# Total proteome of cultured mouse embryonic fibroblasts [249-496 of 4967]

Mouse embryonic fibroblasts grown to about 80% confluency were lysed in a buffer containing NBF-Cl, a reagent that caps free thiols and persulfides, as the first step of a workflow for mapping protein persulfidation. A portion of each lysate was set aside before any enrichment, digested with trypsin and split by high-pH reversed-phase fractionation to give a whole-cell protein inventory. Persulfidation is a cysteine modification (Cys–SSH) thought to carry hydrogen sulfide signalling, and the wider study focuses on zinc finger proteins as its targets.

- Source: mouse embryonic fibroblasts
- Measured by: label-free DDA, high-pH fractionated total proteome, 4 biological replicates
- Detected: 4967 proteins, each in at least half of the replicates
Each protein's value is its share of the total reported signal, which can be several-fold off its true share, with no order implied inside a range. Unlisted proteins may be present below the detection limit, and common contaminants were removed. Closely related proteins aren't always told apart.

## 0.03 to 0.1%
- Aaas
- Aars1
- Acly
- Aco2
- Acot7
- Actl6a
- Actr2
- Adss2
- Ahsa1
- Ak2
- Akr1a1
- Aldh18a1
- Aldh2
- Alyref
- Anp32b
- Ap2a2
- Aprt
- Arpc2
- Arpc4
- Asns
- Atp2a2
- Atxn10
- Bzw1
- Cad
- Cand1
- Capg
- Capzb
- Cavin1
- Ccn1
- Cd44
- Cdc42
- Cdv3
- Cfl2
- Cnn2
- Cnn3
- Col5a1
- Col5a2
- Copb1
- Cox4i1
- Csrp1
- Ctps1
- Dars1
- Ddb1
- Ddost
- Ddx39b
- Dhx15
- Dnaja1
- Dnaja2
- Dync1h1
- Eftud2
- Eif2s1
- Eif2s2
- Eif2s3x
- Eif3a
- Eif3b
- Eif3c
- Eif3d
- Eif3f
- Eif3k
- Eif3l
- Eif3m
- Eif4a3
- Eif4b
- Eif4h
- Eif6
- Elavl1
- Eprs1
- Etf1
- Etfb
- Fbl
- Fdps
- Fkbp10
- Fkbp4
- Fkbp9
- Fubp1
- Fus
- G3bp1
- Ganab
- Gars1
- Gart
- Glud1
- Gmps
- Gnai2
- Gpi
- Gsto1
- Hat1
- Hint1
- Hnrnpa0
- Hnrnpdl
- Hnrnpl
- Hprt1
- Hsph1
- Iars1
- Impdh2
- Ipo7
- Kars1
- Khdrbs1
- Khsrp
- Kpna2
- Lars1
- Lasp1
- Lman1
- Lmnb1
- Lsm4
- Lsm8
- Magoh
- Map4
- Mapk1
- Mat2a
- Matr3
- Mcm2
- Mcm4
- Mcm5
- Mcm6
- Mcm7
- Mdh1
- Mocs3
- Mtap
- Mtco2
- Mthfd1
- Myh10
- Myo1c
- Myof
- Nars1
- Nfib
- Nop56
- Npm3
- Nudc
- Nup107
- Oat
- Otub1
- P4ha1
- Pabpn1
- Paics
- Pcbp1
- Pfkl
- Phb1
- Phldb1
- Picalm
- Pnp
- Ppa1
- Ppid
- Ppp2ca
- Ppp2r1a
- Prdx2
- Prdx5
- Prdx6
- Prkcsh
- Prmt1
- Psma3
- Psma4
- Psma5
- Psma7
- Psmb3
- Psmb4
- Psmb5
- Psmb6
- Psmc1
- Psmc2
- Psmc3
- Psmc5
- Psmc6
- Psmd1
- Psmd11
- Psmd13
- Psmd2
- Psmd3
- Psmd6
- Puf60
- Rab14
- Rab1a
- Rab1b
- Rab2a
- Rab5a
- Rab5c
- Rab6a
- Rab7a
- Rac1
- Ranbp1
- Rangap1
- Rbm39
- Rcc2
- Rpl15
- Rpl21
- Rpl26
- Rpl28
- Rpl35
- Rpl38
- Rpl5
- Rplp2
- Rpn1
- Rps15
- Rps5
- Rrbp1
- Rrm2
- Rsl1d1
- Ruvbl1
- Samhd1
- Sars1
- Sdha
- Sec22b
- Sec31a
- Septin11
- Septin2
- Septin7
- Serpinb6
- Serpine1
- Sf1
- Sf3b1
- Sf3b3
- Sh3gl1
- Slc25a4
- Slc2a1
- Slc3a2
- Snrnp70
- Snrpa
- Snrpd2
- Snrpe
- Sptan1
- Sptbn1
- Srsf2
- Srsf6
- Ssr4
- St13
- Stmn1
- Strap
- Sun2
- Tardbp
- Tars1
- Tmed10
- Tom1
- Tomm22
- Tp53
- Tpm3
- Tuba1a
- Tubal3
- Tubb3
- Tufm
- U2af2
- Ube2k
- Ube2n
- Usp14
- Usp5
- Vdac1
- Xpo1
- Ybx1
- Ywhaq
- Znf771